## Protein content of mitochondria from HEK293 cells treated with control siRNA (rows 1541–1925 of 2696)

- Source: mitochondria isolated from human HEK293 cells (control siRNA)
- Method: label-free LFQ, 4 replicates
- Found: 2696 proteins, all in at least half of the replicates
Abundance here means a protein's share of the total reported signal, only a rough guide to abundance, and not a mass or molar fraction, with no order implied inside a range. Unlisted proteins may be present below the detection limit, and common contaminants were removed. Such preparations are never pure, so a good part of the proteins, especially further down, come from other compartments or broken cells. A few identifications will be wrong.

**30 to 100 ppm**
symbol	protein_name	annotated_in
ACAD11	Acyl-CoA dehydrogenase family member 11	peroxisome and mitochondrion
ACP1	Low molecular weight phosphotyrosine protein phosphatase	cytoplasm
ACP2	Lysosomal acid phosphatase	lysosome
ACTR2	Actin-related protein 2	cytoplasm and cytoskeleton
ADD1	Alpha-adducin	cytoplasm and cytoskeleton
AKR1A1	Aldo-keto reductase family 1 member A1	cytoplasm and cytosol
AKR1B1	Aldo-keto reductase family 1 member B1	cytoplasm
ALDH1A2	Retinal dehydrogenase 2	cytoplasm
ANXA7	Annexin A7	
APRT	Adenine phosphoribosyltransferase	cytoplasm
ARHGEF2	Rho guanine nucleotide exchange factor 2	cytoplasm and cytoskeleton
ATP6AP1	V-type proton ATPase subunit S1	endoplasmic reticulum and cytoplasmic vesicle
AUP1	Lipid droplet-regulating VLDL assembly factor AUP1	endoplasmic reticulum and lipid droplet
BAG2	BAG family molecular chaperone regulator 2	
BLMH	Bleomycin hydrolase	cytoplasm and cytoplasmic granule
BPNT2	Golgi-resident adenosine 3',5'-bisphosphate 3'-phosphatase	Golgi
BUB3	Mitotic checkpoint protein BUB3	nucleus and chromosome
C6orf120	UPF0669 protein C6orf120	secreted
CCDC127	Coiled-coil domain-containing protein 127	
CDCA3	Cell division cycle-associated protein 3	cytoplasm and cytosol
CGN	Cingulin	cell junction and tight junction
CHCHD10	Coiled-coil-helix-coiled-coil-helix domain-containing protein 10, mitochondrial	mitochondrion
CIT	Citron Rho-interacting kinase	cytoplasm
CKAP5	Cytoskeleton-associated protein 5	cytoplasm and cytoskeleton
CLCN7	H(+)/Cl(-) exchange transporter 7	lysosome
CLGN	Calmegin	endoplasmic reticulum
CLTA	Clathrin light chain A	cytoplasmic vesicle membrane and membrane
CNBP	CCHC-type zinc finger nucleic acid binding protein	nucleus and cytoplasm
CRAT	Carnitine O-acetyltransferase	endoplasmic reticulum and peroxisome
CSNK1G3	Casein kinase I isoform gamma-3	cytoplasm
CSNK2B	Casein kinase II subunit beta	nucleus
CXADR	Coxsackievirus and adenovirus receptor	cell membrane and basolateral cell membrane
DCTN2	Dynactin subunit 2	cytoplasm and cytoskeleton
DDAH1	N(G),N(G)-dimethylarginine dimethylaminohydrolase 1	
DIAPH1	Protein diaphanous homolog 1	cell membrane and cell projection
DMAC2	Distal membrane-arm assembly complex protein 2	mitochondrion
DNAJA2	DnaJ homolog subfamily A member 2	membrane
DOCK7	Dedicator of cytokinesis protein 7	cell projection and axon
DSTN	Destrin	
DYNC1LI1	Cytoplasmic dynein 1 light intermediate chain 1	cytoplasm and chromosome
EFNB1	Ephrin-B1	cell membrane and membrane raft
EIF2S1	Eukaryotic translation initiation factor 2 subunit 1	cytoplasm and stress granule
EIF3A	Eukaryotic translation initiation factor 3 subunit A	cytoplasm
EIF3E	Eukaryotic translation initiation factor 3 subunit E	cytoplasm and nucleus
EIF3F	Eukaryotic translation initiation factor 3 subunit F	cytoplasm
EIF3K	Eukaryotic translation initiation factor 3 subunit K	nucleus and cytoplasm
EIF3L	Eukaryotic translation initiation factor 3 subunit L	cytoplasm
EIF3M	Eukaryotic translation initiation factor 3 subunit M	cytoplasm
ENPP4	Bis(5'-adenosyl)-triphosphatase ENPP4	cell membrane
FADS2	Acyl-CoA 6-desaturase	endoplasmic reticulum
FARSB	Phenylalanine--tRNA ligase beta subunit	cytoplasm
FASTKD3	FAST kinase domain-containing protein 3, mitochondrial	mitochondrion
FERMT2	Fermitin family homolog 2	cytoplasm and cell cortex
FNDC3A	Fibronectin type-III domain-containing protein 3A	Golgi
FUCA1	Tissue alpha-L-fucosidase	lysosome
GDAP1	Ganglioside-induced differentiation-associated protein 1	mitochondrion and cytoplasm
GJA1	Gap junction alpha-1 protein	cell membrane and cell junction
GOLPH3	Golgi phosphoprotein 3	Golgi and mitochondrion
GSPT1/GSPT2	Eukaryotic peptide chain release factor GTP-binding subunit ERF3A	
GSTO1	Glutathione S-transferase omega-1	cytoplasm and cytosol
HLA-B	HLA class I histocompatibility antigen, B alpha chain	cell membrane and endoplasmic reticulum
HNRNPF	Heterogeneous nuclear ribonucleoprotein F	nucleus and nucleoplasm
HS2ST1	Heparan sulfate 2-O-sulfotransferase 1	Golgi
ISYNA1	Inositol-3-phosphate synthase 1	cytoplasm
ITM2B	Integral membrane protein 2B	Golgi and cell membrane
ITPR2	Inositol 1,4,5-trisphosphate-gated calcium channel ITPR2	endoplasmic reticulum and cytoplasmic vesicle
KIAA2013	Uncharacterized protein KIAA2013	membrane
LARS1	Leucine--tRNA ligase, cytoplasmic	cytoplasm
LEMD2	LEM domain-containing protein 2	nucleus and cytoplasm
LETMD1	LETM1 domain-containing protein 1	mitochondrion and nucleus
LIAS	Lipoyl synthase, mitochondrial	mitochondrion
LPCAT1	Lysophosphatidylcholine acyltransferase 1	endoplasmic reticulum and Golgi
LRRC47	Leucine-rich repeat-containing protein 47	
MCFD2	Multiple coagulation factor deficiency protein 2	endoplasmic reticulum and Golgi
MIA2	Melanoma inhibitory activity protein 2	endoplasmic reticulum
MKI67	Proliferation marker protein Ki-67	chromosome and nucleus
MMP24OS	Protein MMP24OS	
MOSPD2	Motile sperm domain-containing protein 2	endoplasmic reticulum
MPRIP	Myosin phosphatase Rho-interacting protein	cytoplasm and cytoskeleton
MPZL1	Myelin protein zero-like protein 1	membrane
MRM1	rRNA methyltransferase 1, mitochondrial	mitochondrion
MRPS18C	Small ribosomal subunit protein bS18m	mitochondrion
MTERF4	Transcription termination factor 4, mitochondrial	mitochondrion
MTHFS	5-formyltetrahydrofolate cyclo-ligase	cytoplasm
NCR3LG1	Natural cytotoxicity triggering receptor 3 ligand 1	cell membrane
NDUFAF5	Arginine-hydroxylase NDUFAF5, mitochondrial	mitochondrion
NGRN	Neugrin	nucleus and secreted
NHERF2	Na(+)/H(+) exchange regulatory cofactor NHE-RF2	endomembrane system and nucleus
NID1	Nidogen-1	secreted and extracellular space
NOTCH2	Neurogenic locus notch homolog protein 2	cell membrane and nucleus
NUP54	Nucleoporin p54	nucleus and nuclear pore complex
NUP58	Nucleoporin p58/p45	nucleus and nuclear pore complex
OLA1	Obg-like ATPase 1	cytoplasm and nucleus
OSGEPL1	tRNA N6-adenosine threonylcarbamoyltransferase, mitochondrial	mitochondrion
OXNAD1	Oxidoreductase NAD-binding domain-containing protein 1	
OXSM	3-oxoacyl-[acyl-carrier-protein] synthase, mitochondrial	mitochondrion
P4HA2	Prolyl 4-hydroxylase subunit alpha-2	endoplasmic reticulum
PACSIN3	Protein kinase C and casein kinase substrate in neurons protein 3	cytoplasm and cell membrane
PDP1	[Pyruvate dehydrogenase [acetyl-transferring]]-phosphatase 1, mitochondrial	mitochondrion
PDP2	[Pyruvate dehydrogenase [acetyl-transferring]]-phosphatase 2, mitochondrial	mitochondrion
PI4KA	Phosphatidylinositol 4-kinase alpha	cytoplasm and cell membrane
PLD6	Mitochondrial cardiolipin hydrolase	mitochondrion and Golgi
POGLUT2	Protein O-glucosyltransferase 2	endoplasmic reticulum
PPT2	Lysosomal thioesterase PPT2	lysosome
PRPF19	Pre-mRNA-processing factor 19	nucleus and nucleoplasm
PSMD11	26S proteasome non-ATPase regulatory subunit 11	nucleus and cytoplasm
PVR	Poliovirus receptor	cell membrane and secreted
RBFA	Putative ribosome-binding factor A, mitochondrial	mitochondrion
RBM8A	RNA-binding protein 8A	nucleus and cytoplasm
RBMX/RBMXL1	RNA-binding motif protein, X chromosome	nucleus
RMND1	Required for meiotic nuclear division protein 1 homolog	mitochondrion
RNF167	E3 ubiquitin-protein ligase RNF167	lysosome and endosome membrane
RPS16	Small ribosomal subunit protein uS9	cytoplasm and nucleus
RPUSD4	Pseudouridylate synthase RPUSD4, mitochondrial	mitochondrion and nucleus
RUVBL2	RuvB-like 2	nucleus and nucleoplasm
SDHAF4	Succinate dehydrogenase assembly factor 4, mitochondrial	mitochondrion
SLC25A32	Solute carrier family 25 member 32	mitochondrion
SLC38A2	Sodium-coupled neutral amino acid symporter 2	cell membrane
SLK	STE20-like serine/threonine-protein kinase	cytoplasm
SMIM26	Small integral membrane protein 26	mitochondrion
SNRPD3	Small nuclear ribonucleoprotein Sm D3	cytoplasm and cytosol
SPCS3	Signal peptidase complex subunit 3	endoplasmic reticulum
STK26	Serine/threonine-protein kinase 26	cytoplasm and Golgi
TBL2	Transducin beta-like protein 2	
TFG	Protein TFG	endoplasmic reticulum
TICAM2/TMED7	TIR domain-containing adapter molecule 2	cytoplasm and Golgi
TMEM192	Transmembrane protein 192	lysosome and late endosome
TNFRSF10B	Tumor necrosis factor receptor superfamily member 10B	membrane
TRMT5	tRNA (guanine(37)-N(1))-methyltransferase	mitochondrion and nucleus
TUBG1/TUBG2	Tubulin gamma-1 chain	cytoplasm and cytoskeleton
TXNDC15	Thioredoxin domain-containing protein 15	cell projection and cilium membrane
TXNDC17	Thioredoxin domain-containing protein 17	cytoplasm
U2AF1	Splicing factor U2AF 35 kDa subunit	nucleus
U2AF2	Splicing factor U2AF 65 kDa subunit	nucleus
UBAP2L	Ubiquitin-associated protein 2-like	nucleus and chromosome
UBE2V2	Ubiquitin-conjugating enzyme E2 variant 2	
UBQLN2	Ubiquilin-2	cytoplasm and nucleus
UBXN4	UBX domain-containing protein 4	endoplasmic reticulum and nucleus
UFSP2	Ufm1-specific protease 2	endoplasmic reticulum and cytoplasm
UNG	Uracil-DNA glycosylase	mitochondrion and nucleus
VAMP7	Vesicle-associated membrane protein 7	cytoplasmic vesicle and secretory vesicle membrane
ZC3HAV1	Zinc finger CCCH-type antiviral protein 1	cytoplasm and nucleus
ZFPL1	Zinc finger protein-like 1	Golgi
ZYX	Zyxin	cytoplasm and cytoskeleton

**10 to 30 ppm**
gene_name	name	annotated_in
ABI1	Abl interactor 1	cytoplasm and nucleus
ACOT8	Acyl-coenzyme A thioesterase 8	peroxisome
ADAM9	Disintegrin and metalloproteinase domain-containing protein 9	cell membrane and secreted
ADD3	Gamma-adducin	cytoplasm and cytoskeleton
ADGRL2	Adhesion G protein-coupled receptor L2	postsynaptic cell membrane
AFG1L	AFG1-like ATPase	mitochondrion
AGA	N(4)-(beta-N-acetylglucosaminyl)-L-asparaginase	lysosome
AGFG1	Arf-GAP domain and FG repeat-containing protein 1	nucleus and cytoplasmic vesicle
AGRN	Agrin	secreted and extracellular space
ALG8	Dolichyl pyrophosphate Glc1Man9GlcNAc2 alpha-1,3-glucosyltransferase	endoplasmic reticulum
ALKBH1	Nucleic acid dioxygenase ALKBH1	nucleus and mitochondrion
AMFR	E3 ubiquitin-protein ligase AMFR	endoplasmic reticulum
ANO6	Anoctamin-6	cell membrane
AP1B1	AP-1 complex subunit beta-1	Golgi and cytoplasmic vesicle
ARL6IP5	PRA1 family protein 3	endoplasmic reticulum and cell membrane
ARPC2	Actin-related protein 2/3 complex subunit 2	cytoplasm and cytoskeleton
ARSA	Arylsulfatase A	endoplasmic reticulum and lysosome
ATL2	Atlastin-2	endoplasmic reticulum
ATP23	Mitochondrial inner membrane protease ATP23 homolog	
ATP6AP2	Renin receptor	endoplasmic reticulum and lysosome
ATP6V0A2	V-type proton ATPase 116 kDa subunit a 2	cell membrane and endosome membrane
BAIAP2	BAR/IMD domain-containing adapter protein 2	cytoplasm and membrane
BAIAP2L1	BAR/IMD domain-containing adapter protein 2-like 1	cytoplasm and cytoskeleton
BCAP29	B-cell receptor-associated protein 29	endoplasmic reticulum
BET1	BET1 homolog	endoplasmic reticulum and Golgi
CAB39	Calcium-binding protein 39	cytoplasm
CAPZA2	F-actin-capping protein subunit alpha-2	
CAVIN1	Caveolae-associated protein 1	membrane and caveola
CCDC124	Coiled-coil domain-containing protein 124	cytoplasm and cytoskeleton
CCDC134	Coiled-coil domain-containing protein 134	endoplasmic reticulum and secreted
CD55	Complement decay-accelerating factor	cell membrane and secreted
CDKAL1	Threonylcarbamoyladenosine tRNA methylthiotransferase	endoplasmic reticulum
CDKN2A/CDKN2B	Cyclin-dependent kinase inhibitor 2A	cytoplasm and nucleus
CHD4	Chromodomain-helicase-DNA-binding protein 4	nucleus and cytoplasm
CMPK1	UMP-CMP kinase	nucleus and cytoplasm
CPNE3	Copine-3	nucleus and cytoplasm
CRKL	Crk-like protein	
CTPS1	CTP synthase 1	cytoplasm and cytosol
CYFIP1	Cytoplasmic FMR1-interacting protein 1	cytoplasm and perinuclear region
D2HGDH	D-2-hydroxyglutarate dehydrogenase, mitochondrial	mitochondrion
DBNL	Drebrin-like protein	cytoplasm and cytoskeleton
DCTN1	Dynactin subunit 1	cytoplasm and cytoskeleton
DCTPP1	dCTP pyrophosphatase 1	mitochondrion and nucleus
DDX17	Probable ATP-dependent RNA helicase DDX17	nucleus and nucleolus
DDX19A/DDX19B	ATP-dependent RNA helicase DDX19A	cytoplasm and nucleus
DHRS7	Dehydrogenase/reductase SDR family member 7	endoplasmic reticulum
DHRS7B	Dehydrogenase/reductase SDR family member 7B	endoplasmic reticulum
DLG3	Disks large homolog 3	
DNAJC1	DnaJ homolog subfamily C member 1	endoplasmic reticulum and nucleus
DNAJC10	DnaJ homolog subfamily C member 10	endoplasmic reticulum
DNAJC25/GNG10	DnaJ homolog subfamily C member 25	membrane
DPM3	Dolichol-phosphate mannosyltransferase subunit 3	endoplasmic reticulum
DRG1	Developmentally-regulated GTP-binding protein 1	nucleus and cytoplasm
DYNLRB1	Dynein light chain roadblock-type 1	cytoplasm and cytoskeleton
EFNB2	Ephrin-B2	cell membrane and cell junction
EIF2S2	Eukaryotic translation initiation factor 2 subunit 2	cytoplasm and cytosol
EIF3G	Eukaryotic translation initiation factor 3 subunit G	cytoplasm and nucleus
EIF5	Eukaryotic translation initiation factor 5	cytoplasm
EIF6	Eukaryotic translation initiation factor 6	cytoplasm and nucleus
ELMOD2	ELMO domain-containing protein 2	
ELOC	Elongin-C	nucleus
EMC10	ER membrane protein complex subunit 10	endoplasmic reticulum and secreted
ENTR1	Endosome-associated-trafficking regulator 1	cytoplasm and early endosome
EPDR1	Mammalian ependymin-related protein 1	lysosome and secreted
EPHA7	Ephrin type-A receptor 7	cell membrane
ERGIC3	Endoplasmic reticulum-Golgi intermediate compartment protein 3	endoplasmic reticulum and Golgi
ESD	S-formylglutathione hydrolase	cytoplasm and cytoplasmic vesicle
EXOC4	Exocyst complex component 4	midbody and midbody ring
F11R	Junctional adhesion molecule A	cell junction and tight junction
FABP5	Fatty acid-binding protein 5	cytoplasm and nucleus
FAM210A	Protein FAM210A	membrane and mitochondrion
FAR1	Fatty acyl-CoA reductase 1	peroxisome
FARSA	Phenylalanine--tRNA ligase alpha subunit	cytoplasm
FASTKD1	FAST kinase domain-containing protein 1, mitochondrial	mitochondrion
FDPS	Farnesyl pyrophosphate synthase	cytoplasm
FUBP1	Far upstream element-binding protein 1	nucleus
FUBP3	Far upstream element-binding protein 3	nucleus
FYN	Tyrosine-protein kinase Fyn	cytoplasm and nucleus
GBA1	Lysosomal acid glucosylceramidase	lysosome
GDPD1	Lysophospholipase D GDPD1	cytoplasm and membrane
GLRX3	Glutaredoxin-3	cytoplasm and cytosol
GOLGA5	Golgin subfamily A member 5	Golgi
GRB2	Growth factor receptor-bound protein 2	nucleus and cytoplasm
GSK3A	Glycogen synthase kinase-3 alpha	
GSTZ1	Maleylacetoacetate isomerase	cytoplasm
H2AZ2/H2AZ1	Histone H2A.V	nucleus and chromosome
HINT3	Adenosine 5'-monophosphoramidase HINT3	cytoplasm and nucleus
HIP1R	Huntingtin-interacting protein 1-related protein	cytoplasm and perinuclear region
HNRNPH3	Heterogeneous nuclear ribonucleoprotein H3	nucleus
HTD2	Hydroxyacyl-thioester dehydratase type 2, mitochondrial	mitochondrion
IPO7	Importin-7	cytoplasm and nucleus
ITGA2	Integrin alpha-2	membrane
ITPR1	Inositol 1,4,5-trisphosphate-gated calcium channel ITPR1	endoplasmic reticulum and cytoplasmic vesicle
JAM3	Junctional adhesion molecule C	cell membrane and cell junction
JPT1	Jupiter microtubule associated homolog 1	nucleus and cytoplasm
KCTD12	BTB/POZ domain-containing protein KCTD12	presynaptic cell membrane and postsynaptic cell membrane
KDSR	3-ketodihydrosphingosine reductase	endoplasmic reticulum
KIAA1191	Putative monooxygenase p33MONOX	cytoplasm
KIF11	Kinesin-like protein KIF11	cytoplasm and cytoskeleton
LARP1	La-related protein 1	cytoplasm and cytoplasmic granule
LARP4	La-related protein 4	cytoplasm and stress granule
LCLAT1	Lysocardiolipin acyltransferase 1	endoplasmic reticulum
LMF2	Lipase maturation factor 2	endoplasmic reticulum
LNPEP	Leucyl-cystinyl aminopeptidase	cell membrane and secreted
LNPK	Endoplasmic reticulum junction formation protein lunapark	endoplasmic reticulum
LPCAT2	Lysophosphatidylcholine acyltransferase 2	endoplasmic reticulum and Golgi
LRRC8A	Volume-regulated anion channel subunit LRRC8A	cell membrane and lysosome
LTA4H	Leukotriene A-4 hydrolase	cytoplasm
MAP4	Microtubule-associated protein 4	cytoplasm and cytoskeleton
MAP4K4	Mitogen-activated protein kinase kinase kinase kinase 4	cytoplasm
MAPK1	Mitogen-activated protein kinase 1	cytoplasm and cytoskeleton
MCM3	DNA replication licensing factor MCM3	nucleus and chromosome
MCTS1	Malignant T-cell-amplified sequence 1	cytoplasm
MFGE8	Lactadherin	membrane and secreted
MINPP1	Multiple inositol polyphosphate phosphatase 1	endoplasmic reticulum and secreted
MOB1A/MOB1B	MOB kinase activator 1A	
MPP1	55 kDa erythrocyte membrane protein	cell membrane and cell projection
MPV17	Mitochondrial inner membrane protein Mpv17	mitochondrion
MRM2	rRNA methyltransferase 2, mitochondrial	mitochondrion
MT-CYB	Cytochrome b	mitochondrion
MTFR1	Mitochondrial fission regulator 1	mitochondrion
MTFR2	Mitochondrial fission regulator 2	mitochondrion
MTNAP1	Mitochondrial nucleoid-associated protein 1	mitochondrion
NAPG	Gamma-soluble NSF attachment protein	membrane and Golgi
NARS1	Asparagine--tRNA ligase, cytoplasmic	cytoplasm
NECAP2	Adaptin ear-binding coat-associated protein 2	cytoplasmic vesicle and clathrin-coated vesicle membrane
NIF3L1	NIF3-like protein 1	cytoplasm and nucleus
NME3	Nucleoside diphosphate kinase 3	mitochondrion and cytoplasm
NRP1	Neuropilin-1	secreted and mitochondrion
NUDT5	ADP-sugar pyrophosphatase	nucleus
NUP85	Nuclear pore complex protein Nup85	nucleus and nuclear pore complex
NUTF2	Nuclear transport factor 2	cytoplasm and cytosol
OMA1	Metalloendopeptidase OMA1, mitochondrial	mitochondrion
OVCA2	Esterase OVCA2	
OXLD1	Oxidoreductase-like domain-containing protein 1	
PARL	Presenilin-associated rhomboid-like protein, mitochondrial	mitochondrion and nucleus
PDAP1	28 kDa heat- and acid-stable phosphoprotein	
PDLIM5	PDZ and LIM domain protein 5	postsynaptic density and presynapse
PIGS	GPI-anchor transamidase component PIGS	endoplasmic reticulum
PIK3R1	Phosphatidylinositol 3-kinase regulatory subunit alpha	
PIK3R2	Phosphatidylinositol 3-kinase regulatory subunit beta	
PIP4P1	Type 1 phosphatidylinositol 4,5-bisphosphate 4-phosphatase	late endosome membrane and lysosome
PITPNB	Phosphatidylinositol transfer protein beta isoform	Golgi and endoplasmic reticulum
PLPBP	Pyridoxal phosphate homeostasis protein	
PODXL	Podocalyxin	apical cell membrane and cell projection
POFUT1	GDP-fucose protein O-fucosyltransferase 1	endoplasmic reticulum
POMK	Protein O-mannose kinase	endoplasmic reticulum
PPAT	Amidophosphoribosyltransferase	
PPP1CB	Serine/threonine-protein phosphatase PP1-beta catalytic subunit	cytoplasm and nucleus
PPP2R2A/PPP2R2D	Serine/threonine-protein phosphatase 2A 55 kDa regulatory subunit B alpha isoform	
PPTC7	Protein phosphatase PTC7 homolog	mitochondrion
PRC1	Protein regulator of cytokinesis 1	nucleus and cytoplasm
PRELID3B	PRELI domain containing protein 3B	
PROCR	Endothelial protein C receptor	membrane
PSAT1	Phosphoserine aminotransferase	
PSMA1	Proteasome subunit alpha type-1	cytoplasm and nucleus
PSMA7/PSMA8	Proteasome subunit alpha type-7	cytoplasm and nucleus
PSMC1	26S proteasome regulatory subunit 4	cytoplasm and nucleus
PTP4A2	Protein tyrosine phosphatase type IVA 2	cell membrane and early endosome
PTPN11	Tyrosine-protein phosphatase non-receptor type 11	cytoplasm and nucleus
PTPRG	Receptor-type tyrosine-protein phosphatase gamma	membrane
PUSL1	tRNA pseudouridine synthase-like 1	
RAB11FIP1	Rab11 family-interacting protein 1	recycling endosome and cytoplasmic vesicle
RAB22A	Ras-related protein Rab-22A	endosome membrane and cell membrane
RAB4A	Ras-related protein Rab-4A	membrane and cytoplasm
RAP2B	Ras-related protein Rap-2b	recycling endosome membrane
RAP2C	Ras-related protein Rap-2c	cytoplasm and recycling endosome membrane
REXO2	Oligoribonuclease, mitochondrial	mitochondrion and cytoplasm
RFTN1	Raftlin	cell membrane and cytoplasm
ROCK2	Rho-associated protein kinase 2	cytoplasm and cell membrane
RP2	Protein XRP2	cell membrane and cell projection
RPL21	Large ribosomal subunit protein eL21	cytoplasm and cytosol
RPL27	Large ribosomal subunit protein eL27	cytoplasm and cytosol
RPL35A	Large ribosomal subunit protein eL33	cytoplasm
RPS23	Small ribosomal subunit protein uS12	cytoplasm and cytosol
RPS24	Small ribosomal subunit protein eS24	cytoplasm and nucleus
RPS27	Small ribosomal subunit protein eS27	cytoplasm and nucleus
RPS9	Small ribosomal subunit protein uS4	cytoplasm and nucleus
RRAS2	Ras-related protein R-Ras2	cell membrane and Golgi
RTRAF	RNA transcription, translation and transport factor protein	nucleus and cytoplasm
SBDS	Ribosome maturation protein SBDS	cytoplasm and nucleus
SDE2	Splicing regulator SDE2	nucleus and cytoplasm
SDF2	Stromal cell-derived factor 2	secreted
SDHD	Succinate dehydrogenase [ubiquinone] cytochrome b small subunit, mitochondrial	mitochondrion
SEC13	Protein SEC13 homolog	cytoplasmic vesicle and copii-coated vesicle membrane
SEC23A	Protein transport protein Sec23A	cytoplasmic vesicle and copii-coated vesicle membrane
SEC24C	Protein transport protein Sec24C	cytoplasmic vesicle and copii-coated vesicle membrane
SH3GLB1	Endophilin-B1	cytoplasm and Golgi
SLC1A4	Neutral amino acid transporter A	membrane and melanosome
SLC25A46	Mitochondrial outer membrane protein SLC25A46	mitochondrion
SLC27A4	Long-chain fatty acid transport protein 4	endoplasmic reticulum
SLC4A2	Anion exchange protein 2	apical cell membrane and basolateral cell membrane
SLC5A6	Sodium-dependent multivitamin transporter	cell membrane and apical cell membrane
SLC7A1	High affinity cationic amino acid transporter 1	cell membrane
SMC2	Structural maintenance of chromosomes protein 2	nucleus and cytoplasm
SMDT1	Essential MCU regulator, mitochondrial	mitochondrion
SMIM11	Small integral membrane protein 11	membrane
SNAP29	Synaptosomal-associated protein 29	cytoplasm and Golgi
SNRNP200	U5 small nuclear ribonucleoprotein 200 kDa helicase	nucleus
SNRNP70	U1 small nuclear ribonucleoprotein 70 kDa	nucleus and nucleoplasm
SNRPC	U1 small nuclear ribonucleoprotein C	nucleus
SNRPD2	Small nuclear ribonucleoprotein Sm D2	cytoplasm and cytosol
SOAT1	Sterol O-acyltransferase 1	endoplasmic reticulum
SORD	Sorbitol dehydrogenase	mitochondrion and cell projection
SPR	Sepiapterin reductase	cytoplasm
SRSF7	Serine/arginine-rich splicing factor 7	nucleus and cytoplasm
STK11IP	Serine/threonine-protein kinase 11-interacting protein	cytoplasm
STX17	Syntaxin-17	endoplasmic reticulum and smooth endoplasmic reticulum membrane
SUMF2	Inactive C-alpha-formylglycine-generating enzyme 2	endoplasmic reticulum
SUPT16H	FACT complex subunit SPT16	nucleus and chromosome
SYPL1	Synaptophysin-like protein 1	cytoplasmic vesicle membrane and melanosome
TCOF1	Treacle protein	nucleus and nucleolus
THEM6	Protein THEM6	secreted
TMEM109	Voltage-gated monoatomic cation channel TMEM109	nucleus and endoplasmic reticulum
TMEM126B	Complex I assembly factor TMEM126B, mitochondrial	mitochondrion
TMEM160	Transmembrane protein 160	mitochondrion
TMEM165	Putative divalent cation/proton antiporter TMEM165	Golgi
TMEM177	Transmembrane protein 177	mitochondrion
TMEM205	Transmembrane protein 205	membrane
TMEM9	Proton-transporting V-type ATPase complex assembly regulator TMEM9	lysosome and late endosome membrane
TMEM97	Sigma intracellular receptor 2	rough endoplasmic reticulum membrane and nucleus
TMLHE	Trimethyllysine dioxygenase, mitochondrial	mitochondrion
TNPO3	Transportin-3	nucleus and cytoplasm
TOP3A	DNA topoisomerase 3-alpha	mitochondrion
TOR1A	Torsin-1A	endoplasmic reticulum and nucleus
TPBG	Trophoblast glycoprotein	cell membrane
TRIP6	Thyroid receptor-interacting protein 6	cytoplasm and cytoskeleton
TRIT1	tRNA dimethylallyltransferase	mitochondrion and cytoplasm
TRMT61B	tRNA (adenine(58)-N(1))-methyltransferase, mitochondrial	mitochondrion
TTYH3	Protein tweety homolog 3	cell membrane
TWF1	Twinfilin-1	cytoplasm and cytoskeleton
TYMS	Thymidylate synthase	nucleus and cytoplasm
UBE2D2/UBE2D3	Ubiquitin-conjugating enzyme E2 D2	
UFC1	Ubiquitin-fold modifier-conjugating enzyme 1	
UFM1	Ubiquitin-fold modifier 1	nucleus and cytoplasm
UMPS	Uridine 5'-monophosphate synthase	
UQCC6	Ubiquinol-cytochrome c reductase complex assembly factor 6	mitochondrion
VPS29	Vacuolar protein sorting-associated protein 29	cytoplasm and membrane
VRK1	Serine/threonine-protein kinase VRK1	nucleus and cytoplasm
YIPF5	Protein YIPF5	endoplasmic reticulum and Golgi
YRDC	Threonylcarbamoyl-AMP synthase	cytoplasm and mitochondrion